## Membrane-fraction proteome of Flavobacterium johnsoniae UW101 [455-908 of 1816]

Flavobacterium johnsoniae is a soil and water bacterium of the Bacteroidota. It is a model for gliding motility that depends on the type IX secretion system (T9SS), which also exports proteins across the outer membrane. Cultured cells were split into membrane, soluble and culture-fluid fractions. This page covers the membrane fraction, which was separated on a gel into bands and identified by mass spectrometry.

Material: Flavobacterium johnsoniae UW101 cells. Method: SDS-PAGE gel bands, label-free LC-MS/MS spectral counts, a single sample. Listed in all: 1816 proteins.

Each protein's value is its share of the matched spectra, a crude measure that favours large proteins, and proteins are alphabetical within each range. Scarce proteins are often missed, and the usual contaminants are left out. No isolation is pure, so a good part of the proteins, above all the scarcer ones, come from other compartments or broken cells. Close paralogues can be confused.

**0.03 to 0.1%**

| gene | name |
| --- | --- |
| accA | Acetyl-coenzyme A carboxylase carboxyl transferase subunit alpha |
| accD | Acetyl-coenzyme A carboxylase carboxyl transferase subunit beta |
| ackA | Acetate kinase |
| asd | Aspartate-semialdehyde dehydrogenase |
| atpH | ATP synthase subunit delta |
| clpX | ATP-dependent Clp protease ATP-binding subunit ClpX |
| cysS | Cysteine--tRNA ligase |
| dnaA | Chromosomal replication initiator protein DnaA |
| dnaG | DNA primase |
| dnaJ | Chaperone protein DnaJ |
| efp | Elongation factor P |
| ettA | Energy-dependent translational throttle protein EttA |
| fabV | Enoyl-[acyl-carrier-protein] reductase [NADH] |
| fabZ | Multifunctional fusion protein |
| Fjoh_0014 | methylmalonyl-CoA mutase |
| Fjoh_0025 | Translation initiation factor IF-3 |
| Fjoh_0041 | Replicative DNA helicase |
| Fjoh_0049 | Transketolase, central region |
| Fjoh_0062 | Protein kinase domain-containing protein |
| Fjoh_0063 | Tetracyclin repressor-like C-terminal domain-containing protein |
| Fjoh_0068 | DNA recombination protein RmuC |
| Fjoh_0074 | Endonuclease/exonuclease/phosphatase |
| Fjoh_0083 | Periplasmic binding protein |
| Fjoh_0091 | TonB-dependent receptor |
| Fjoh_0093 | Peptidase S41, subfamily S41A unassigned peptidases |
| Fjoh_0106 | Probable ATP-binding protein YbiT |
| Fjoh_0118 | TonB-dependent receptor, plug |
| Fjoh_0129 | Carboxypeptidase-like regulatory domain-containing protein |
| Fjoh_0185 | SusC-like TonB-dependent receptor |
| Fjoh_0196 | Phage shock protein C, PspC |
| Fjoh_0197 | Hypothetical lipoprotein |
| Fjoh_0229 | histidine kinase |
| Fjoh_0234 | C4-type zinc ribbon domain-containing protein |
| Fjoh_0236 | Pseudouridine synthase |
| Fjoh_0275 | DUF306 domain-containing protein |
| Fjoh_0285 | ABC transporter related |
| Fjoh_0340 | Candidate alpha-glycosyltransferase Glycosyltransferase family 4 |
| Fjoh_0346 | WavE lipopolysaccharide synthesis |
| Fjoh_0349 | Nucleotidyl transferase |
| Fjoh_0352 | Lipopolysaccharide biosynthesis protein |
| Fjoh_0355 | Mannose-1-phosphate guanylyltransferase (GDP) |
| Fjoh_0414 | Cytoplasmic peptidoglycan synthetase domain protein |
| Fjoh_0450 | ABC transporter related |
| Fjoh_0454 | Peptidase family M28 |
| Fjoh_0489 | ABC-type phosphate transport system periplasmic component-like protein |
| Fjoh_0500 | Beta-lactamase peptidase family S12 |
| Fjoh_0529 | Carboxyl-terminal processing peptidase-3 |
| Fjoh_0554 | Candidate GDP-Man: lipid-phosphate beta-mannosyltransferase Glycosyltransferase family 2 |
| Fjoh_0556 | Uroporphyrinogen-III synthase |
| Fjoh_0558 | Peptidase, membrane zinc metallopeptidase, putative |
| Fjoh_0560 | histidine kinase |
| Fjoh_0587 | Uncharacterized protein |
| Fjoh_0601 | Uncharacterized protein |
| Fjoh_0637 | histidine kinase |
| Fjoh_0709 | Glutamate dehydrogenase |
| Fjoh_0716 | VWFA domain-containing protein |
| Fjoh_0720 | BatB-like protein |
| Fjoh_0728 | Homogentisate 1,2-dioxygenase |
| Fjoh_0737 | 50S ribosomal protein L27 |
| Fjoh_0745 | Nicotinamide phosphoribosyltransferase |
| Fjoh_0775 | Candidate beta-glycosidase Glycoside hydrolase family 3 |
| Fjoh_0802 | Transcription factor jumonji, jmjC domain protein |
| Fjoh_0829 | Candidate murein polymerase Glycosyltransferase family 51 |
| Fjoh_0843 | Magnesium transporter MgtE |
| Fjoh_0849 | Hypothetical lipoprotein |
| Fjoh_0879 | Nucleoside recognition domain protein |
| Fjoh_0881 | Fumarate hydratase class I |
| Fjoh_0885 | Outer membrane protein beta-barrel domain-containing protein |
| Fjoh_0903 | Predicted collagenase (Porphyromonas type) MEROPS family U32 |
| Fjoh_0906 | Efflux transporter, RND family, MFP subunit |
| Fjoh_0907 | Transporter, hydrophobe/amphiphile efflux-1 (HAE1) family |
| Fjoh_0937 | histidine kinase |
| Fjoh_0962 | Ferrous iron transport protein B |
| Fjoh_0969 | Phospholipid/glycerol acyltransferase |
| Fjoh_0972 | Carboxyl-terminal processing peptidase-3 |
| Fjoh_1001 | Methyltransferase type 11 |
| Fjoh_1005 | Glutamyl-tRNA synthetase |
| Fjoh_1012 | Glutamine--tRNA ligase |
| Fjoh_1025 | GH3 auxin-responsive promoter |
| Fjoh_1028 | Uncharacterized protein |
| Fjoh_1029 | Chain length determinant protein |
| Fjoh_1037 | UDP-glucuronate decarboxylase |
| Fjoh_1045 | DUF4254 domain-containing protein |
| Fjoh_1068 | CBS domain containing protein |
| Fjoh_1095 | ABC-2 type transporter, permease component |
| Fjoh_1109 | Histidine ammonia-lyase |
| Fjoh_1122 | Aldose 1-epimerase |
| Fjoh_1130 | Amidophosphoribosyltransferase |
| Fjoh_1138 | 3-oxoacyl-[acyl-carrier-protein] synthase 2 |
| Fjoh_1141 | Pyruvate kinase |
| Fjoh_1179 | Beta-lactamase |
| Fjoh_1180 | FeS assembly protein SufD |
| Fjoh_1184 | FeS assembly protein SufB |
| Fjoh_1190 | Peptidase families S8 and S53, subtilisin, kexin, sedolisin |
| Fjoh_1225 | aldehyde dehydrogenase (NAD(+)) |
| Fjoh_1262 | Candidate alpha,alpha-trehalase Glycoside hydrolase family 37 |
| Fjoh_1291 | Response regulator receiver protein |
| Fjoh_1342 | Hypothetical lipoprotein |
| Fjoh_1360 | Peptidase subfamily M20A peptidase dimerisation domain protein |
| Fjoh_1400 | Candidate alpha-glucosidase Glycoside hydrolase family 97 |
| Fjoh_1406 | RagB/SusD domain protein |
| Fjoh_1410 | PKD domain containing protein |
| Fjoh_1427 | Lipid-A-disaccharide synthase |
| Fjoh_1433 | RNA polymerase, sigma 70 subunit, RpoD family |
| Fjoh_1434 | MG2 domain-containing protein |
| Fjoh_1435 | Hypothetical lipoprotein |
| Fjoh_1439 | Uncharacterized protein |
| Fjoh_1457 | Cell shape-determining protein MreC |
| Fjoh_1463 | Fructose-bisphosphate aldolase |
| Fjoh_1464 | Surface antigen (D15) |
| Fjoh_1474 | Electron transfer flavoprotein subunit beta |
| Fjoh_1485 | Hypothetical lipoprotein |
| Fjoh_1504 | Sulfite reductase (Ferredoxin) |
| Fjoh_1507 | Ferredoxin--NADP reductase |
| Fjoh_1510 | Methionine synthase |
| Fjoh_1522 | DUF3078 domain-containing protein |
| Fjoh_1532 | Ribonuclease, Rne/Rng family |
| Fjoh_1555 | Type IX secretion system protein PorV domain-containing protein |
| Fjoh_1563 | Candidate beta-glycosidase Glycoside hydrolase family 30 |
| Fjoh_1564 | beta-glucosidase |
| Fjoh_1593 | Conserved protein/domain typically associated with flavoprotein oxygenase DIM6/NTAB family-like protein |
| Fjoh_1615 | Transcriptional regulator, LacI family |
| Fjoh_1623 | Metallophosphoesterase |
| Fjoh_1659 | Cytochrome c oxidase, subunit III |
| Fjoh_1670 | Efflux transporter, RND family, MFP subunit |
| Fjoh_1671 | Outer membrane efflux protein |
| Fjoh_1672 | Efflux transporter, RND family, MFP subunit |
| Fjoh_1676 | Nitrogen-fixing NifU domain protein |
| Fjoh_1727 | DegT/DnrJ/EryC1/StrS aminotransferase |
| Fjoh_1731 | DUF983 domain-containing protein |
| Fjoh_1738 | Malate synthase |
| Fjoh_1744 | Peptidase family U32 |
| Fjoh_1761 | Methyltransferase type 11 |
| Fjoh_1763 | DUF445 domain-containing protein |
| Fjoh_1777 | Hypothetical lipoprotein |
| Fjoh_1784 | Polyprenyl synthetase |
| Fjoh_1789 | Outer membrane protein beta-barrel domain-containing protein |
| Fjoh_1791 | Two component transcriptional regulator, LuxR family |
| Fjoh_1805 | Peptidoglycan glycosyltransferase |
| Fjoh_1860 | Probable ATP-binding protein YbiT |
| Fjoh_1874 | Hypothetical lipoprotein |
| Fjoh_1875 | TonB-dependent receptor |
| Fjoh_1880 | Outer membrane protein beta-barrel domain-containing protein |
| Fjoh_1893 | Zoocin A peptidase family M23 |
| Fjoh_1902 | Aromatic amino acid hydroxylase |
| Fjoh_1907 | Hypothetical lipoprotein |
| Fjoh_1918 | Hypothetical lipoprotein |
| Fjoh_1950 | ATPase associated with various cellular activities, AAA_3 |
| Fjoh_1961 | Amino acid permease-associated region |
| Fjoh_2015 | GCN5-related N-acetyltransferase |
| Fjoh_2036 | Hypothetical lipoprotein |
| Fjoh_2043 | SusC-like TonB-dependent receptor |
| Fjoh_2049 | MscS Mechanosensitive ion channel |
| Fjoh_2110 | Permease YjgP/YjgQ family protein |
| Fjoh_2111 | Possible lipoprotein carrier protein LolA |
| Fjoh_2113 | Diacylglycerol kinase |
| Fjoh_2124 | LemA family protein |
| Fjoh_2126 | KAP P-loop domain protein |
| Fjoh_2139 | Cytochrome c biogenesis protein, transmembrane region |
| Fjoh_2151 | Hypothetical lipoprotein |
| Fjoh_2161 | Glutamate synthase |
| Fjoh_2191 | Peptidyl-prolyl cis-trans isomerase |
| Fjoh_2202 | Transcription termination factor-like protein |
| Fjoh_2203 | Sec translocon accessory complex subunit YajC |
| Fjoh_2229 | ATPase associated with various cellular activities, AAA_3 |
| Fjoh_2248 | TonB-dependent receptor |
| Fjoh_2276 | Hypothetical lipoprotein |
| Fjoh_2282 | TonB-dependent siderophore receptor |
| Fjoh_2300 | Hypothetical lipoprotein |
| Fjoh_2345 | Glutamine synthetase, catalytic region |
| Fjoh_2394 | Phospholipid/glycerol acyltransferase |
| Fjoh_2400 | Cytosol non-specific dipeptidase |
| Fjoh_2419 | 8-amino-7-oxononanoate synthase |
| Fjoh_2420 | Hypothetical lipoprotein |
| Fjoh_2421 | GTP cyclohydrolase |
| Fjoh_2422 | MetA-pathway of phenol degradation |
| Fjoh_2425 | Alpha-glycosyltransferase-like protein Glycosyltransferase family 4 |
| Fjoh_2430 | Periplasmic ligand-binding sensor protein |
| Fjoh_2431 | SusC-like TonB-dependent receptor |
| Fjoh_2432 | RagB/SusD domain protein |
| Fjoh_2441 | Nicotinate-nucleotide adenylyltransferase |
| Fjoh_2450 | Conserved hypothetical membrane protein |
| Fjoh_2498 | Outer membrane protein beta-barrel domain-containing protein |
| Fjoh_2500 | RNA methyltransferase, TrmA family |
| Fjoh_2501 | histidine kinase |
| Fjoh_2517 | Candidate alpha-glycosyltransferase Glycosyltransferase family 4 |
| Fjoh_2531 | Uncharacterized protein |
| Fjoh_2533 | Uncharacterized protein |
| Fjoh_2535 | Transcriptional regulator, Crp/Fnr family |
| Fjoh_2541 | Urease accessory protein UreH-like transmembrane domain-containing protein |
| Fjoh_2572 | Molecular chaperone HSP90 family-like protein |
| Fjoh_2582 | Probable alpha-L-glutamate ligase |
| Fjoh_2589 | Shikimate dehydrogenase substrate binding, N-terminal domain protein |
| Fjoh_2593 | Candidate alpha-glycosidase Glycoside hydrolase family 13 |
| Fjoh_2597 | Phosphatidylserine decarboxylase related protein |
| Fjoh_2622 | ABC transporter related |
| Fjoh_2733 | Outer membrane efflux protein |
| Fjoh_2778 | DUF2911 domain-containing protein |
| Fjoh_2799 | Hypothetical lipoprotein |
| Fjoh_2806 | Phosphoenolpyruvate carboxylase |
| Fjoh_2839 | 2OG-Fe(II) oxygenase |
| Fjoh_2840 | Dehydrogenase, E1 component |
| Fjoh_2849 | Type III restriction enzyme, res subunit |
| Fjoh_2867 | Peptidase family M1, membrane alanine aminopeptidase |
| Fjoh_2891 | Hypothetical lipoprotein |
| Fjoh_2926 | Uncharacterized protein |
| Fjoh_2941 | Outer membrane efflux protein |
| Fjoh_2961 | Candidate deacetylase Carbohydrate esterase family 14 |
| Fjoh_3012 | ATP-binding protein |
| Fjoh_3041 | AAA ATPase |
| Fjoh_3059 | AAA ATPase, central domain protein |
| Fjoh_3074 | Heavy metal translocating P-type ATPase |
| Fjoh_3127 | SusC-like TonB-dependent receptor |
| Fjoh_3185 | AsmA family protein |
| Fjoh_3191 | Glyoxalase/bleomycin resistance protein/dioxygenase |
| Fjoh_3232 | UspA domain protein |
| Fjoh_3321 | 3-ketoacyl-CoA thiolase |
| Fjoh_3344 | P-type Zn(2+) transporter |
| Fjoh_3345 | Efflux transporter, RND family, MFP subunit |
| Fjoh_3390 | DUF6377 domain-containing protein |
| Fjoh_3394 | acyl-CoA oxidase |
| Fjoh_3415 | OmpA/MotB domain protein |
| Fjoh_3448 | 3-hydroxybutyryl-CoA dehydrogenase |
| Fjoh_3469 | DNA uptake lipoprotein-like protein |
| Fjoh_3483 | Two component transcriptional regulator, LytTR family |
| Fjoh_3515 | Peptidoglycan peptidase |
| Fjoh_3574 | Restriction endonuclease type IV Mrr domain-containing protein |
| Fjoh_3773 | DNA 3'-5' helicase |
| Fjoh_3830 | Sodium/hydrogen exchanger |
| Fjoh_3841 | TonB-dependent transporter Oar-like beta-barrel domain-containing protein |
| Fjoh_3906 | Hydrogenase (NiFe) small subunit HydA |
| Fjoh_3908 | Ni/Fe-hydrogenase, b-type cytochrome subunit |
| Fjoh_3910 | Carbamoyltransferase |
| Fjoh_3911 | Peptidyl-prolyl cis-trans isomerase |
| Fjoh_3912 | Hydrogenase expression/formation protein HypD |
| Fjoh_3949 | Transmembrane protein |
| Fjoh_3950 | OmpA/MotB domain protein |
| Fjoh_3986 | ABC transporter, ATPase subunit |
| Fjoh_4039 | TonB-dependent siderophore receptor |
| Fjoh_4065 | Ribonucleoside-diphosphate reductase, alpha chain |
| Fjoh_4066 | ribonucleoside-diphosphate reductase |
| Fjoh_4094 | RagB/SusD domain protein |
| Fjoh_4095 | SusC-like TonB-dependent receptor |
| Fjoh_4131 | Transporter, hydrophobe/amphiphile efflux-1 (HAE1) family |
| Fjoh_4193 | histidine kinase |
| Fjoh_4293 | Outer membrane efflux protein |
| Fjoh_4294 | Efflux transporter, RND family, MFP subunit |
| Fjoh_4295 | Heavy metal efflux pump, CzcA family |
| Fjoh_4320 | Transcriptional regulator, MarR family |
| Fjoh_4337 | Uncharacterized protein with a von Willebrand factor type A (VWA) domain-like protein |
| Fjoh_4478 | Lipoprotein |
| Fjoh_4487 | Nitroreductase |
| Fjoh_4507 | Cl-channel, voltage-gated family protein |
| Fjoh_4511 | Aminopeptidase |
| Fjoh_4550 | Probable ATP-binding protein YbiT |
| Fjoh_4562 | SusC-like TonB-dependent receptor |
| Fjoh_4573 | DEAD-box ATP-dependent RNA helicase RhpA |
| Fjoh_4582 | Cysteine-rich domain-containing protein |
| Fjoh_4612 | acetyl-CoA C-acetyltransferase |
| Fjoh_4623 | DUF306 domain-containing protein |
| Fjoh_4627 | Oxygen sensor histidine kinase NreB |
| Fjoh_4657 | ornithine aminotransferase |
| Fjoh_4669 | Signal transduction histidine kinase, LytS |
| Fjoh_4720 | Hypothetical lipoprotein |
| Fjoh_4750 | PKD domain containing protein |
| Fjoh_4770 | Branched-chain-amino-acid aminotransferase |
| Fjoh_4781 | Fmu (Sun) domain protein |
| Fjoh_4799 | 6-phosphogluconate dehydrogenase, decarboxylating |
| Fjoh_4802 | Hypothetical lipoprotein |
| Fjoh_4809 | Glycosyl hydrolase-like 10 domain-containing protein |
| Fjoh_4816 | Uncharacterized conserved protein UCP016719 |
| Fjoh_4869 | Aldehyde dehydrogenase |
| Fjoh_4875 | Uncharacterized protein |
| Fjoh_4883 | Uncharacterized protein |
| Fjoh_4904 | Drug resistance transporter, EmrB/QacA subfamily |
| Fjoh_4906 | Polynucleotide adenylyltransferase/metal dependent phosphohydrolase |
| Fjoh_4932 | ABC transporter related |
| Fjoh_4936 | histidine kinase |
| Fjoh_4944 | N-acetylmuramoyl-L-alanine amidase |
| Fjoh_4971 | Beta-lactamase domain protein |
| Fjoh_4996 | ABC transporter related |
| Fjoh_5023 | Sulfatase |
| Fjoh_5037 | Short-chain dehydrogenase/reductase SDR |
| Fjoh_5047 | Two component, sigma54 specific, transcriptional regulator, Fis family |
| Fjoh_5049 | ABC transporter related |
| gcvT | Aminomethyltransferase |
| gltX | Glutamate--tRNA ligase |
| glyQS | Glycine--tRNA ligase |
| hemA1 | Glutamyl-tRNA reductase 1 |
| hemH | Ferrochelatase |
| hflX | GTPase HflX |
| hutU | Urocanate hydratase |
| ilvD | Dihydroxy-acid dehydratase |
| ligA | DNA ligase |
| lipA | Lipoyl synthase |
| lpxK | Tetraacyldisaccharide 4'-kinase |
| lysS | Lysine--tRNA ligase |
| menA | 1,4-dihydroxy-2-naphthoate octaprenyltransferase |
| menB | 1,4-dihydroxy-2-naphthoyl-CoA synthase |
| metK | S-adenosylmethionine synthase |
| mraY | Phospho-N-acetylmuramoyl-pentapeptide-transferase |
| mutL | DNA mismatch repair protein MutL |
| nadA | Quinolinate synthase |
| nuoB | NADH-quinone oxidoreductase subunit B |
| nuoC | NADH-quinone oxidoreductase subunit C |
| nuoE | NADH dehydrogenase subunit E |
| nuoM | NADH dehydrogenase subunit M |
| nuoN | NADH-quinone oxidoreductase subunit N |
| obg | GTPase Obg |
| panB | 3-methyl-2-oxobutanoate hydroxymethyltransferase |
| pepT | Peptidase T |
| pfkA | ATP-dependent 6-phosphofructokinase |
| prmC | Release factor glutamine methyltransferase |
| pyrG | CTP synthase |
| queA | S-adenosylmethionine:tRNA ribosyltransferase-isomerase |
| remB | RemB |
| rnr | Ribonuclease R |
| rplE | Large ribosomal subunit protein uL5 |
| rplF | Large ribosomal subunit protein uL6 |
| rplI | Large ribosomal subunit protein bL9 |
| rplO | Large ribosomal subunit protein uL15 |
| rplR | Large ribosomal subunit protein uL18 |
| rplT | Large ribosomal subunit protein bL20 |
| rplU | Large ribosomal subunit protein bL21 |
| rplV | Large ribosomal subunit protein uL22 |
| rplW | Large ribosomal subunit protein uL23 |
| rpsH | Small ribosomal subunit protein uS8 |
| rpsL | Small ribosomal subunit protein uS12 |
| rpsP | Small ribosomal subunit protein bS16 |
| rsmH | Ribosomal RNA small subunit methyltransferase H |
| truB | tRNA pseudouridine synthase B |
| tyrS | Tyrosine--tRNA ligase |
| uvrC | UvrABC system protein C |

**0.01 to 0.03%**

| gene | protein name |
| --- | --- |
| bshC | Putative cysteine ligase BshC |
| cmk | Cytidylate kinase |
| ctaB | Protoheme IX farnesyltransferase |
| dnaX | DNA polymerase III subunit gamma/tau |
| Fjoh_0013 | Methylmalonyl-CoA mutase-like protein |
| Fjoh_0036 | Two component transcriptional regulator, LuxR family |
| Fjoh_0075 | Short-chain dehydrogenase/reductase SDR |
| Fjoh_0132 | DUF4290 domain-containing protein |
| Fjoh_0174 | Hypothetical lipoprotein |
| Fjoh_0184 | RagB/SusD domain protein |
| Fjoh_0228 | Glyceraldehyde-3-phosphate dehydrogenase, type I |
| Fjoh_0257 | ABC transporter related |
| Fjoh_0325 | ABC transporter related |
| Fjoh_0356 | UDP-glucose/GDP-mannose dehydrogenase |
| Fjoh_0421 | Hypoxanthine phosphoribosyltransferase |
| Fjoh_0522 | ribonucleoside-diphosphate reductase |
| Fjoh_0584 | RNA polymerase, sigma 54 subunit, RpoN |
| Fjoh_0604 | PKD domain containing protein |
| Fjoh_0690 | Ferritin |
| Fjoh_0714 | Aldo/keto reductase |
| Fjoh_0719 | BatA-like protein |
| Fjoh_0820 | Hypothetical lipoprotein |
| Fjoh_0824 | starch synthase |
| Fjoh_0838 | DUF805 domain-containing protein |
| Fjoh_0865 | Uncharacterized protein |
| Fjoh_0926 | Lycopene beta and epsilon cyclase |
| Fjoh_0957 | Delta-aminolevulinic acid dehydratase |
| Fjoh_1078 | Probable bifunctional phospholipid/glycerol acyltransferase and transporter |
| Fjoh_1082 | Outer membrane protein beta-barrel domain-containing protein |
| Fjoh_1097 | Peptidase |
| Fjoh_1173 | DUF3078 domain-containing protein |
| Fjoh_1314 | SusC-like TonB-dependent receptor |
| Fjoh_1318 | Alanine racemase |
| Fjoh_1328 | L,D-TPase catalytic domain-containing protein |
| Fjoh_1407 | Hypothetical lipoprotein |
| Fjoh_1494 | Aspartate kinase |
| Fjoh_1506 | precorrin-2 dehydrogenase |
| Fjoh_1544 | Peptidase subfamily M16B-like protein |
| Fjoh_1662 | Uncharacterized protein |
| Fjoh_1688 | Outer membrane chaperone Skp (OmpH) |
| Fjoh_1698 | Hypothetical lipoprotein |
| Fjoh_1728 | UDP-glucose 4-epimerase |
| Fjoh_1740 | Cyclic nucleotide-binding protein |
| Fjoh_1747 | Aminotransferase |
| Fjoh_1771 | CarboxypepD_reg-like domain-containing protein |
| Fjoh_1792 | NH(3)-dependent NAD(+) synthetase |
| Fjoh_1845 | Protein-export membrane protein SecG |
| Fjoh_1858 | FAD dependent oxidoreductase |
| Fjoh_1868 | Exopolyphosphatase-like protein |
| Fjoh_1887 | TonB-dependent receptor |
| Fjoh_1913 | Peptidoglycan hydrolase |
| Fjoh_1935 | Sigma 54 modulation protein/ribosomal protein S30EA |
| Fjoh_1970 | histidine kinase |
| Fjoh_2039 | beta-N-acetylhexosaminidase |
| Fjoh_2287 | Uncharacterized protein |
| Fjoh_2401 | CarboxypepD_reg-like domain-containing protein |
| Fjoh_2454 | ABC transporter related |
| Fjoh_2595 | Superoxide dismutase |
| Fjoh_2620 | Pseudouridine synthase |
| Fjoh_2776 | UBA/THIF-type NAD/FAD binding protein |
| Fjoh_2797 | SnoaL-like domain-containing protein |
| Fjoh_2834 | ABC-type nitrate/sulfonate/bicarbonate transport systems periplasmic components-like protein |
| Fjoh_2837 | Uridine phosphorylase |
| Fjoh_2879 | histidine kinase |
| Fjoh_2889 | 3-oxoacyl-[acyl-carrier-protein] reductase |
| Fjoh_2893 | RagB/SusD domain protein |
| Fjoh_2905 | Metal dependent phosphohydrolase |
| Fjoh_2928 | Aminopeptidase N |
| Fjoh_3013 | DUF4007 domain-containing protein |
| Fjoh_3126 | RagB/SusD domain protein |
| Fjoh_3194 | T9SS C-terminal target domain-containing protein |
| Fjoh_3200 | MscS Mechanosensitive ion channel |
| Fjoh_3317 | Probable membrane transporter protein |
| Fjoh_3419 | DUF808 domain-containing protein |
| Fjoh_3440 | DUF3575 domain-containing protein |
| Fjoh_3493 | adenosine deaminase |
| Fjoh_3498 | Nucleotide modification associated domain-containing protein |
| Fjoh_3807 | Methyltransferase type 12 |
| Fjoh_3881 | RagB/SusD domain protein |
| Fjoh_3923 | YaiO beta-barrel domain-containing protein |
| Fjoh_3925 | Sensory/regulatory protein RpfC |
| Fjoh_3948 | Hypothetical lipoprotein |
| Fjoh_4061 | Copper resistance protein CopD |
| Fjoh_4103 | Hypothetical lipoprotein |
| Fjoh_4132 | Efflux transporter, RND family, MFP subunit |
| Fjoh_4287 | DUF4393 domain-containing protein |
| Fjoh_4324 | Uncharacterized protein |
| Fjoh_4367 | Uncharacterized protein |
| Fjoh_4396 | Type I restriction enzyme endonuclease subunit |
| Fjoh_4484 | Efflux transporter, RND family, MFP subunit |
| Fjoh_4504 | Phosphomannomutase |
| Fjoh_4561 | RagB/SusD domain protein |
| Fjoh_4589 | N-acetylglucosamine kinase-like protein |
| Fjoh_4598 | AI-2E family transporter |
| Fjoh_4732 | Zinc finger, SWIM domain protein |
| Fjoh_4868 | Aminopeptidase N-like protein peptidase family M1 |
| Fjoh_4905 | UPF0246 protein Fjoh_4905 |
| Fjoh_4930 | Hypothetical lipoprotein |
| Fjoh_4934 | T9SS type B sorting domain-containing protein |
| Fjoh_5055 | Hypothetical lipoprotein |
| fpaP | Proline iminopeptidase |
| ftsY | Signal recognition particle receptor FtsY |
| gpmI | 2,3-bisphosphoglycerate-independent phosphoglycerate mutase |
| hisS | Histidine--tRNA ligase |
| lgt | Phosphatidylglycerol--prolipoprotein diacylglyceryl transferase |
| map | Methionine aminopeptidase |
| mdh | Malate dehydrogenase |
| menG | Demethylmenaquinone methyltransferase |
| mnmE | tRNA modification GTPase MnmE |
| mtgA | Biosynthetic peptidoglycan transglycosylase |
| murQ | N-acetylmuramic acid 6-phosphate etherase |
| nusG | Transcription termination/antitermination protein NusG |
| pgi | Glucose-6-phosphate isomerase |
| pgk | Phosphoglycerate kinase |
| pyrH | Uridylate kinase |
| rplP | Large ribosomal subunit protein uL16 |
| rpsK | Small ribosomal subunit protein uS11 |
| rpsO | Small ribosomal subunit protein uS15 |
| sprA | SprA |
| sprC | SprC |
| tpiA | Triosephosphate isomerase |